## mnmG (tRNA uridine 5-carboxymethylaminomethyl modification enzyme MnmG), Escherichia coli [P0A6U3]

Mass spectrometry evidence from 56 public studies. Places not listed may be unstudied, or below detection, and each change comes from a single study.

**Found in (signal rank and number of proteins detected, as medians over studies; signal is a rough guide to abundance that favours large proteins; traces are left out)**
* cultured cells (Escherichia coli with Escherichia virus T7)  no. 370 of 2700 (1 study)
* cultured cells (Escherichia coli with Piromyces finnis)  no. 610 of 1600 (1 study)
* cultured cells  no. 700 of 1900 (49 studies, middle half 480 to 870)
* cultured cells (Escherichia coli with Eggerthella lenta)  no. 720 of 1300 (1 study)
* biofilm  no. 1200 of 2400 (1 study)
* cultured cells (Escherichia coli with Escherichia phage hildybeyeler)  no. 1200 of 2400 (1 study)

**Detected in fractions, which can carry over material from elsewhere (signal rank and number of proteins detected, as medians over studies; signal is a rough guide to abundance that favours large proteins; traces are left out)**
* cultured cells, OOPS interphase  no. 190 of 1100 (1 study)
* cultured cells, membrane vesicles, gradient fraction 8  no. 280 of 2000 (1 study)
* cultured cells, membrane vesicles, gradient fraction 2  no. 180 of 760 (1 study)
* cultured cells, membrane vesicles  no. 250 of 1500 (1 study)
* cultured cells, membrane vesicles, gradient fraction 10  no. 220 of 1100 (1 study)
* cultured cells, membrane vesicles, gradient fraction 11  no. 360 of 1900 (1 study)
* cultured cells, membrane vesicles, gradient fraction 7  no. 370 of 2000 (1 study)
* cultured cells, membranes  no. 420 of 2000 (1 study)
* cultured cells, soluble high molecular weight fraction  no. 420 of 1800 (1 study)
* cultured cells, membrane vesicles, gradient fraction 6  no. 480 of 2000 (1 study)
* cultured cells, membrane vesicles, gradient fraction 5  no. 530 of 2000 (1 study)

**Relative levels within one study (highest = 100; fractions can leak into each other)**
* fractions of cultured cells: membrane vesicles, gradient fraction 8 100, membrane vesicles 92, membrane vesicles, gradient fraction 2 84, membrane vesicles, gradient fraction 10 76, down to membrane vesicles, gradient fraction 3 47

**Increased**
* periplasmic hGH production (DsbA signal peptide) vs empty vector [Escherichia coli W3110 Δrha cells carrying a rhamnose-inducible expression vector, grown in LB]: quantified only in DsbA-hGH (n=3)
* periplasmic hGH production (Hbp signal peptide) vs empty vector [Escherichia coli W3110 Δrha cells carrying a rhamnose-inducible expression vector, grown in LB]: quantified only in Hbp-hGH (n=3)
* periplasmic hGH production (PhoA signal peptide) vs empty vector [Escherichia coli W3110 Δrha cells carrying a rhamnose-inducible expression vector, grown in LB]: quantified only in PhoA-hGH (n=3)
* aerobic vs anaerobic growth, wild type [Escherichia coli K-12 MG1655 cells grown in MOPS glucose minimal medium]: 1.6× (n=3)
* 45 min outgrowth vs stationary phase (0 min) [Escherichia coli K-12 cells growing in LB]: 6.8× (n=2)
* 90 min outgrowth vs stationary phase (0 min) [Escherichia coli K-12 cells growing in LB]: 23× (n=2)
* hfq deletion vs wild type [Escherichia coli K-12 MG1655 cells grown in Gutnick minimal medium and nitrogen-starved for 24 h]: 1.7× (n=3)
* nitroxoline-resistant mutant M7 vs wild type [Escherichia coli ATCC 25922 grown to early stationary phase in Mueller-Hinton broth]: 1.5× (n=4)
* nitroxoline-resistant mutant M10 vs wild type [Escherichia coli ATCC 25922 grown to early stationary phase in Mueller-Hinton broth]: 2.1× (n=4)
* lon E240K suppressor vs rnpA49 parent, both at 40 C [Escherichia coli K-12 MG1655 cultures]: 1.3× (n=2)
* 5x rnpA49 amplification vs rnpA49 parent, both at 40 C [Escherichia coli K-12 MG1655 cultures]: 1.4× (n=2)
* tusA deletion vs wild type [Escherichia coli BW25113 cells grown anaerobically in LB with nitrate]: 2× (n=3)
* mnmA deletion vs wild type [Escherichia coli BW25113 cells grown anaerobically in LB with nitrate]: 2.4× (n=3)
* corramycin (0.125x MIC) vs DMSO [Escherichia coli ATCC 25922 cells grown in LB to early stationary phase]: 1.6× (n=4)
* glucose plus casamino acids vs glucose only, strain LY177 [Escherichia coli cells grown in M9 minimal medium]: 2.8× (n=3)
* EPEC-0 infection (2 h) vs uninfected [human SNU-C5 colorectal cancer cells]: 3.3× (n=2)
* EPEC-1 infection (2 h) vs uninfected [human SNU-C5 colorectal cancer cells]: 16× (n=2)
* EPEC-1 TirAA infection (2 h) vs uninfected [human SNU-C5 colorectal cancer cells]: 19× (n=2)

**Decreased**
* editing-deficient IleRS vs wild-type IleRS, both with clpB deletion and norvaline added [Escherichia coli K-12 cells]: 1.5× (n=4)
* norvaline added vs no addition, editing-deficient IleRS with clpB deletion [Escherichia coli K-12 cells]: 1.6× (n=4)
* norvaline added vs no addition, editing-deficient IleRS [Escherichia coli K-12 cells]: 1.7× (n=4)
* early stationary phase vs exponential phase [Escherichia coli K-12 DH5α cells grown in M9LB medium]: 1.5× (n=3)
* recA deletion vs wild type, both treated with ciprofloxacin [Escherichia coli clinical isolate FI10 cultures in LB medium]: 1.8× (n=6)
* recA deletion vs wild type, both treated with ciprofloxacin [Escherichia coli clinical isolate FI14 cultures in LB medium]: 1.7× (n=6)
* strain LY177 vs strain BW25113, both in glucose [Escherichia coli cells grown in M9 minimal medium]: 1.7× (n=3)